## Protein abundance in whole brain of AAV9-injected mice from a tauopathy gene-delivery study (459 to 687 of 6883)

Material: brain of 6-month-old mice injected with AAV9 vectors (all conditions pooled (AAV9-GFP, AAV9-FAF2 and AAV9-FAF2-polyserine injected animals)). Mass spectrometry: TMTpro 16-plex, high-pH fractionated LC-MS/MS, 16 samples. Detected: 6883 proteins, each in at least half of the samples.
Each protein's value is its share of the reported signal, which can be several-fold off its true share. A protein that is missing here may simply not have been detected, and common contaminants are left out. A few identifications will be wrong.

| rank | gene name | accession | protein | abundance (ppm) |
| --- | --- | --- | --- | --- |
| 459 | Vapa | Q9WV55 | Vesicle-associated membrane protein-associated protein A | 440 |
| 460 | Huwe1 | Q7TMY8 | E3 ubiquitin-protein ligase HUWE1 | 440 |
| 461 | Sec31a | Q3UPL0 | Protein transport protein Sec31A | 440 |
| 462 | Prkca | P20444 | Protein kinase C alpha type | 440 |
| 463 | St13 | Q99L47 | Hsc70-interacting protein | 440 |
| 464 | Slc8a2 | Q8K596 | Sodium/calcium exchanger 2 | 440 |
| 465 | Dclk1 | Q9JLM8 | Serine/threonine-protein kinase DCLK1 | 440 |
| 466 | Trio | Q0KL02 | Triple functional domain protein | 440 |
| 467 | Prkcb | P68404 | Protein kinase C beta type | 440 |
| 468 | Palm | Q9Z0P4 | Paralemmin-1 | 440 |
| 469 | Slc6a11 | P31650 | Sodium- and chloride-dependent GABA transporter 3 | 440 |
| 470 | Pgm2l1 | Q8CAA7 | Glucose 1,6-bisphosphate synthase | 440 |
| 471 | Kif5b | Q61768 | Kinesin-1 heavy chain | 430 |
| 472 | Rab14 | Q91V41 | Ras-related protein Rab-14 | 430 |
| 473 | Idh1 | O88844 | Isocitrate dehydrogenase [NADP] cytoplasmic | 430 |
| 474 | Por | P37040 | NADPH--cytochrome P450 reductase | 430 |
| 475 | Psmc2 | P46471 | 26S proteasome regulatory subunit 7 | 430 |
| 476 | Psat1 | Q99K85 | Phosphoserine aminotransferase | 430 |
| 477 | Vars1 | Q9Z1Q9 | Valine--tRNA ligase | 430 |
| 478 | Dpysl3 | E9PWE8 | Dihydropyrimidinase-like 3 | 430 |
| 479 | Ppp1r7 | Q3UM45 | Protein phosphatase 1 regulatory subunit 7 | 430 |
| 480 | Hadhb | Q99JY0 | Trifunctional enzyme subunit beta, mitochondrial | 430 |
| 481 | Cox5a | P12787 | Cytochrome c oxidase subunit 5A, mitochondrial | 430 |
| 482 | Nipsnap2 | O55126 | Protein NipSnap homolog 2 | 430 |
| 483 | Cse1l | Q9ERK4 | Exportin-2 | 430 |
| 484 | Igsf8 | Q8R366 | Immunoglobulin superfamily member 8 | 430 |
| 485 | Gda | Q9R111 | Guanine deaminase | 430 |
| 486 | Rab2a | P53994 | Ras-related protein Rab-2A | 430 |
| 487 | Cct7 | P80313 | T-complex protein 1 subunit eta | 430 |
| 488 | Ola1 | Q9CZ30 | Obg-like ATPase 1 | 430 |
| 489 | Rab6a | P35279 | Ras-related protein Rab-6A | 430 |
| 490 | Tpp2 | Q64514 | Tripeptidyl-peptidase 2 | 430 |
| 491 | Phb2 | O35129 | Prohibitin-2 | 430 |
| 492 | Aldh5a1 | Q8BWF0 | Succinate-semialdehyde dehydrogenase, mitochondrial | 430 |
| 493 | Prpf8 | Q99PV0 | Pre-mRNA-processing-splicing factor 8 | 430 |
| 494 | Akr1b1 | P45376 | Aldo-keto reductase family 1 member B1 | 430 |
| 495 | Tjp1 | B9EHJ3 | Zona occludens protein 1 | 430 |
| 496 | Cacna2d1 | O08532 | Voltage-dependent calcium channel subunit alpha-2/delta-1 | 420 |
| 497 | Mtor | Q9JLN9 | Serine/threonine-protein kinase mTOR | 420 |
| 498 | Nherf1 | P70441 | Na(+)/H(+) exchange regulatory cofactor NHE-RF1 | 420 |
| 499 | Idh2 | P54071 | Isocitrate dehydrogenase [NADP], mitochondrial | 420 |
| 500 | Acaca | Q5SWU9 | Acetyl-CoA carboxylase 1 | 420 |
| 501 | Maoa | Q64133 | Amine oxidase [flavin-containing] A | 420 |
| 502 | Ndufa4 | Q62425 | Cytochrome c oxidase subunit NDUFA4 | 420 |
| 503 | Mtarc2 | Q922Q1 | Mitochondrial amidoxime reducing component 2 | 420 |
| 504 | Clta | B1AWE0 | Clathrin light chain | 420 |
| 505 | Septin4 | P28661 | Septin-4 | 420 |
| 506 | Cap2 | Q9CYT6 | Adenylyl cyclase-associated protein 2 | 420 |
| 507 | Klc2 | O88448 | Kinesin light chain 2 | 420 |
| 508 | Actr1b | Q8R5C5 | Beta-centractin | 420 |
| 509 | Hmgb1 | P63158 | High mobility group protein B1 | 420 |
| 510 | Myh11 | A0A338P6K2 | Myosin-11 | 420 |
| 511 | Hnrnpr | Q8VHM5 | Heterogeneous nuclear ribonucleoprotein Q | 420 |
| 512 | Nono | Q99K48 | Non-POU domain-containing octamer-binding protein | 410 |
| 513 | Dbi | P31786 | Acyl-CoA-binding protein | 410 |
| 514 | Slc3a2 | P10852 | Amino acid transporter heavy chain SLC3A2 | 410 |
| 515 | Sacm1l | Q9EP69 | Phosphatidylinositol-3-phosphatase SAC1 | 410 |
| 516 | Cox6c | Q9CPQ1 | Cytochrome c oxidase subunit 6C | 410 |
| 517 | Marcks | P26645 | Myristoylated alanine-rich C-kinase substrate | 410 |
| 518 | Pcca | Q91ZA3 | Propionyl-CoA carboxylase alpha chain, mitochondrial | 410 |
| 519 | Csde1 | Q91W50 | Cold shock domain-containing protein E1 | 410 |
| 520 | Capzb | P47757 | F-actin-capping protein subunit beta | 410 |
| 521 | Psip1 | Q99JF8 | PC4 and SFRS1-interacting protein | 410 |
| 522 | Cdc37 | Q61081 | Hsp90 co-chaperone Cdc37 | 410 |
| 523 | Snrnp200 | Q6P4T2 | U5 small nuclear ribonucleoprotein 200 kDa helicase | 410 |
| 524 | Atp8a1 | P70704 | Phospholipid-transporting ATPase IA | 410 |
| 525 | Ddx3x/D1Pas1 | Q62167 | ATP-dependent RNA helicase DDX3X | 410 |
| 526 | Map7d2 | A2AG50 | MAP7 domain-containing protein 2 | 410 |
| 527 | Csrp1 | P97315 | Cysteine and glycine-rich protein 1 | 410 |
| 528 | Prkce | P16054 | Protein kinase C epsilon type | 410 |
| 529 | Iars2 | Q8BIJ6 | Isoleucine--tRNA ligase, mitochondrial | 410 |
| 530 | Afg3l2 | Q8JZQ2 | Mitochondrial inner membrane m-AAA protease component AFG3L2 | 400 |
| 531 | Sod1 | P08228 | Superoxide dismutase [Cu-Zn] | 400 |
| 532 | Nrxn3 | Q6P9K9 | Neurexin-3 | 400 |
| 533 | Mapre1 | Q61166 | Microtubule-associated protein RP/EB family member 1 | 400 |
| 534 | Prkar1a | Q9DBC7 | cAMP-dependent protein kinase type I-alpha regulatory subunit | 400 |
| 535 | Scrn1 | Q9CZC8 | Secernin-1 | 400 |
| 536 | Atl1 | Q8BH66 | Atlastin-1 | 400 |
| 537 | Sbf1 | Q6ZPE2 | Myotubularin-related protein 5 | 400 |
| 538 | Vapb | Q9QY76 | Vesicle-associated membrane protein-associated protein B | 400 |
| 539 | Vps35 | Q9EQH3 | Vacuolar protein sorting-associated protein 35 | 400 |
| 540 | Ktn1 | A0A087WQQ5 | Kinectin | 400 |
| 541 | Gabra1 | P62812 | Gamma-aminobutyric acid receptor subunit alpha-1 | 400 |
| 542 | Fabp3 | P11404 | Fatty acid-binding protein, heart | 400 |
| 543 | Brsk1 | Q5RJI5 | Serine/threonine-protein kinase BRSK1 | 400 |
| 544 | Kpnb1 | P70168 | Importin subunit beta-1 | 390 |
| 545 | Septin3 | Q9Z1S5 | Neuronal-specific septin-3 | 390 |
| 546 | Sars1 | P26638 | Serine--tRNA ligase, cytoplasmic | 390 |
| 547 | Gria2 | P23819 | Glutamate receptor 2 | 390 |
| 548 | Bdh1 | Q80XN0 | D-beta-hydroxybutyrate dehydrogenase, mitochondrial | 390 |
| 549 | Clip2 | Q9Z0H8 | CAP-Gly domain-containing linker protein 2 | 390 |
| 550 | Anp32a | O35381 | Acidic leucine-rich nuclear phosphoprotein 32 family member A | 390 |
| 551 | Ppp2ca | P63330 | Serine/threonine-protein phosphatase 2A catalytic subunit alpha isoform | 390 |
| 552 | Xpo1 | Q6P5F9 | Exportin-1 | 390 |
| 553 | Safb | D3YXK2 | Scaffold attachment factor B1 | 390 |
| 554 | Nsfl1c | Q9CZ44 | NSFL1 cofactor p47 | 390 |
| 555 | Hdlbp | Q8VDJ3 | Vigilin | 390 |
| 556 | Pcbp2 | Q61990 | Poly(rC)-binding protein 2 | 390 |
| 557 | Abr | A0A571BG95 | Active breakpoint cluster region-related protein | 390 |
| 558 | Gcn1 | E9PVA8 | Stalled ribosome sensor GCN1 | 390 |
| 559 | Atp5mg | Q9CPQ8 | ATP synthase F(0) complex subunit g, mitochondrial | 390 |
| 560 | Mecp2 | Q9Z2D6 | Methyl-CpG-binding protein 2 | 390 |
| 561 | Ak1 | Q9R0Y5 | Adenylate kinase isoenzyme 1 | 390 |
| 562 | Sncb | Q91ZZ3 | Beta-synuclein | 390 |
| 563 | Plcl1 | Q3USB7 | Inactive phospholipase C-like protein 1 | 390 |
| 564 | Hnrnpa0 | Q9CX86 | Heterogeneous nuclear ribonucleoprotein A0 | 390 |
| 565 | Samm50 | Q8BGH2 | Sorting and assembly machinery component 50 homolog | 390 |
| 566 | Ppp2r2a | Q6P1F6 | Serine/threonine-protein phosphatase 2A 55 kDa regulatory subunit B alpha isoform | 390 |
| 567 | Rps2 | P25444 | Small ribosomal subunit protein uS5 | 390 |
| 568 | Atp2b4 | Q6Q477 | Plasma membrane calcium-transporting ATPase 4 | 390 |
| 569 | Afdn | Q9QZQ1 | Afadin | 390 |
| 570 | Ube2o | Q6ZPJ3 | (E3-independent) E2 ubiquitin-conjugating enzyme UBE2O | 390 |
| 571 | Khsrp | Q3U0V1 | Far upstream element-binding protein 2 | 390 |
| 572 | Dync1li1 | Q8R1Q8 | Cytoplasmic dynein 1 light intermediate chain 1 | 390 |
| 573 | Rps15a | P62245 | Small ribosomal subunit protein uS8 | 380 |
| 574 | Psma3 | O70435 | Proteasome subunit alpha type-3 | 380 |
| 575 | Cisd1 | Q91WS0 | CDGSH iron-sulfur domain-containing protein 1 | 380 |
| 576 | Rps9 | Q6ZWN5 | Small ribosomal subunit protein uS4 | 380 |
| 577 | Arpc5l | Q9D898 | Actin-related protein 2/3 complex subunit 5-like protein | 380 |
| 578 | Lgi1 | Q9JIA1 | Leucine-rich glioma-inactivated protein 1 | 380 |
| 579 | Ndufa7 | Q9Z1P6 | NADH dehydrogenase [ubiquinone] 1 alpha subcomplex subunit 7 | 370 |
| 580 | Rhog | P84096 | Rho-related GTP-binding protein RhoG | 370 |
| 581 | Cdc42bpa | Q3UU96 | Serine/threonine-protein kinase MRCK alpha | 370 |
| 582 | Phgdh | Q61753 | D-3-phosphoglycerate dehydrogenase | 370 |
| 583 | Snd1 | Q78PY7 | Staphylococcal nuclease domain-containing protein 1 | 370 |
| 584 | Nos1 | Q9Z0J4 | Nitric oxide synthase 1 | 370 |
| 585 | Psma1 | Q9R1P4 | Proteasome subunit alpha type-1 | 370 |
| 586 | Acad9 | Q8JZN5 | Complex I assembly factor ACAD9, mitochondrial | 370 |
| 587 | Rpn1 | Q91YQ5 | Dolichyl-diphosphooligosaccharide--protein glycosyltransferase subunit 1 | 370 |
| 588 | Ass1 | P16460 | Argininosuccinate synthase | 370 |
| 589 | Psmd1 | Q3TXS7 | 26S proteasome non-ATPase regulatory subunit 1 | 370 |
| 590 | Flnb | Q80X90 | Filamin-B | 370 |
| 591 | Add3 | Q9QYB5 | Gamma-adducin | 370 |
| 592 | Pip4k2b | Q80XI4 | Phosphatidylinositol 5-phosphate 4-kinase type-2 beta | 370 |
| 593 | Ogt | Q8CGY8 | UDP-N-acetylglucosamine--peptide N-acetylglucosaminyltransferase 110 kDa subunit | 370 |
| 594 | Thop1 | Q8C1A5 | Thimet oligopeptidase | 370 |
| 595 | Nars1 | Q8BP47 | Asparagine--tRNA ligase, cytoplasmic | 370 |
| 596 | Aldh9a1 | Q9JLJ2 | 4-trimethylaminobutyraldehyde dehydrogenase | 370 |
| 597 | Dstn | Q9R0P5 | Destrin | 370 |
| 598 | Cox6b1 | P56391 | Cytochrome c oxidase subunit 6B1 | 370 |
| 599 | Cul1 | Q9WTX6 | Cullin-1 | 370 |
| 600 | Serpinb6 | Q60854 | Serpin B6 | 370 |
| 601 | Nptn | P97300 | Neuroplastin | 370 |
| 602 | Vat1 | Q62465 | Synaptic vesicle membrane protein VAT-1 homolog | 370 |
| 603 | Hnrnpul2 | Q00PI9 | Heterogeneous nuclear ribonucleoprotein U-like protein 2 | 370 |
| 604 | Uqcrq | Q9CQ69 | Cytochrome b-c1 complex subunit 8 | 370 |
| 605 | Rps3 | P62908 | Small ribosomal subunit protein uS3 | 360 |
| 606 | Glod4 | Q9CPV4 | Glyoxalase domain-containing protein 4 | 360 |
| 607 | Nebl | Q9DC07 | LIM zinc-binding domain-containing Nebulette | 360 |
| 608 | Ddah1 | Q9CWS0 | N(G),N(G)-dimethylarginine dimethylaminohydrolase 1 | 360 |
| 609 | Psmd3 | P14685 | 26S proteasome non-ATPase regulatory subunit 3 | 360 |
| 610 | Plxna4 | Q80UG2 | Plexin-A4 | 360 |
| 611 | Rpl5 | P47962 | Large ribosomal subunit protein uL18 | 360 |
| 612 | Ptk2b | Q9QVP9 | Protein-tyrosine kinase 2-beta | 360 |
| 613 | Slc4a10 | Q5DTL9 | Sodium-driven chloride bicarbonate exchanger | 360 |
| 614 | Ppa2 | Q91VM9 | Inorganic pyrophosphatase 2, mitochondrial | 360 |
| 615 | Rack1 | P68040 | Small ribosomal subunit protein RACK1 | 360 |
| 616 | Rpl6 | P47911 | Large ribosomal subunit protein eL6 | 360 |
| 617 | Arpc2 | Q9CVB6 | Actin-related protein 2/3 complex subunit 2 | 360 |
| 618 | Napa | Q9DB05 | Alpha-soluble NSF attachment protein | 360 |
| 619 | Dip2b | Q3UH60 | Disco-interacting protein 2 homolog B | 360 |
| 620 | Scn2a | B1AWN6 | Sodium channel protein type 2 subunit alpha | 360 |
| 621 | Rps3a | P97351 | Small ribosomal subunit protein eS1 | 360 |
| 622 | Vcan | E9QMK2 | Versican core protein | 360 |
| 623 | Rabep1 | O35551 | Rab GTPase-binding effector protein 1 | 360 |
| 624 | Lamc1 | P02468 | Laminin subunit gamma-1 | 360 |
| 625 | Cttn | Q60598 | Src substrate cortactin | 360 |
| 626 | Rap1a | P62835 | Ras-related protein Rap-1A | 360 |
| 627 | Rtcb | Q99LF4 | RNA-splicing ligase RtcB homolog | 360 |
| 628 | Cd81 | P35762 | CD81 antigen | 360 |
| 629 | Hnrnph1 | O35737 | Heterogeneous nuclear ribonucleoprotein H | 360 |
| 630 | Inpp4a | Q9EPW0 | Inositol polyphosphate-4-phosphatase type I A | 360 |
| 631 | Mink1 | Q9JM52 | Misshapen-like kinase 1 | 360 |
| 632 | Atad3a | Q925I1 | ATPase family AAA domain-containing protein 3A | 360 |
| 633 | Lsamp | Q8BLK3 | Limbic system-associated membrane protein | 360 |
| 634 | Actr2 | P61161 | Actin-related protein 2 | 360 |
| 635 | Pdia4 | P08003 | Protein disulfide-isomerase A4 | 360 |
| 636 | Copa | Q8CIE6 | Coatomer subunit alpha | 360 |
| 637 | Shank2 | D3Z5K8 | SH3 and multiple ankyrin repeat domains 2 | 360 |
| 638 | Dnajc6 | Q80TZ3 | Auxilin | 360 |
| 639 | Dlg4 | Q62108 | Disks large homolog 4 | 350 |
| 640 | Aco1 | P28271 | Cytoplasmic aconitate hydratase | 350 |
| 641 | Mpp2 | Q9WV34 | MAGUK p55 subfamily member 2 | 350 |
| 642 | Usp7 | Q6A4J8 | Ubiquitin carboxyl-terminal hydrolase 7 | 350 |
| 643 | Ddx1 | Q91VR5 | ATP-dependent RNA helicase DDX1 | 350 |
| 644 | Eif4g1 | Q6NZJ6 | Eukaryotic translation initiation factor 4 gamma 1 | 350 |
| 645 | Prxl2a | Q9CYH2 | Peroxiredoxin-like 2A | 350 |
| 646 | Pfn2 | Q9JJV2 | Profilin-2 | 350 |
| 647 | Prps1 | Q9D7G0 | Ribose-phosphate pyrophosphokinase 1 | 350 |
| 648 | Ppp5c | Q60676 | Serine/threonine-protein phosphatase 5 | 350 |
| 649 | Rps4x | P62702 | Small ribosomal subunit protein eS4 | 350 |
| 650 | Gart | Q64737 | Trifunctional purine biosynthetic protein adenosine-3 | 350 |
| 651 | Lta4h | P24527 | Leukotriene A-4 hydrolase | 350 |
| 652 | Ptpn23 | Q6PB44 | Tyrosine-protein phosphatase non-receptor type 23 | 350 |
| 653 | Acadl | P51174 | Long-chain specific acyl-CoA dehydrogenase, mitochondrial | 350 |
| 654 | Gna13 | P27601 | Guanine nucleotide-binding protein subunit alpha-13 | 350 |
| 655 | Cul4b | A2A432 | Cullin-4B | 350 |
| 656 | Etfdh | Q921G7 | Electron transfer flavoprotein-ubiquinone oxidoreductase, mitochondrial | 340 |
| 657 | Top2b | Q64511 | DNA topoisomerase 2-beta | 340 |
| 658 | Htt | P42859 | Huntingtin | 340 |
| 659 | Hpcal1 | P62748 | Hippocalcin-like protein 1 | 340 |
| 660 | Gm20431 | E9PY39 | Predicted gene 20431 | 340 |
| 661 | Khdrbs1 | Q60749 | KH domain-containing, RNA-binding, signal transduction-associated protein 1 | 340 |
| 662 | Dlg1 | Q811D0 | Disks large homolog 1 | 340 |
| 663 | Plxna1 | P70206 | Plexin-A1 | 340 |
| 664 | Ap2s1 | P62743 | AP-2 complex subunit sigma | 340 |
| 665 | Numa1 | E9Q7G0 | Nuclear mitotic apparatus protein 1 | 340 |
| 666 | Hnrnpa1 | P49312 | Heterogeneous nuclear ribonucleoprotein A1 | 340 |
| 667 | Rapgef4 | Q9EQZ6 | Rap guanine nucleotide exchange factor 4 | 340 |
| 668 | Prkaca | P05132 | cAMP-dependent protein kinase catalytic subunit alpha | 340 |
| 669 | Klc1 | O88447 | Kinesin light chain 1 | 340 |
| 670 | Lancl2 | Q9JJK2 | LanC-like protein 2 | 340 |
| 671 | Rps8 | P62242 | Small ribosomal subunit protein eS8 | 340 |
| 672 | Tjp2 | Q9Z0U1 | Tight junction protein 2 | 340 |
| 673 | Pgd | Q9DCD0 | 6-phosphogluconate dehydrogenase, decarboxylating | 340 |
| 674 | Sgip1 | Q8VD37 | SH3-containing GRB2-like protein 3-interacting protein 1 | 340 |
| 675 | Arpc1a | Q9R0Q6 | Actin-related protein 2/3 complex subunit 1A | 340 |
| 676 | Pfkl | P12382 | ATP-dependent 6-phosphofructokinase, liver type | 340 |
| 677 | Dctn2 | Q99KJ8 | Dynactin subunit 2 | 340 |
| 678 | Arhgef2 | Q60875 | Rho guanine nucleotide exchange factor 2 | 340 |
| 679 | Atp6v1g2 | Q9WTT4 | V-type proton ATPase subunit G 2 | 330 |
| 680 | Maob | Q8BW75 | Amine oxidase [flavin-containing] B | 330 |
| 681 | Abi1 | Q8CBW3 | Abl interactor 1 | 330 |
| 682 | Phf24 | Q80TL4 | PHD finger protein 24 | 330 |
| 683 | Shank3 | Q4ACU6 | SH3 and multiple ankyrin repeat domains protein 3 | 330 |
| 684 | Prkar2a | P12367 | cAMP-dependent protein kinase type II-alpha regulatory subunit | 330 |
| 685 | Phb1 | P67778 | Prohibitin 1 | 330 |
| 686 | Srgap2 | Q91Z67 | SLIT-ROBO Rho GTPase-activating protein 2 | 330 |
| 687 | Cldn11 | Q60771 | Claudin-11 | 330 |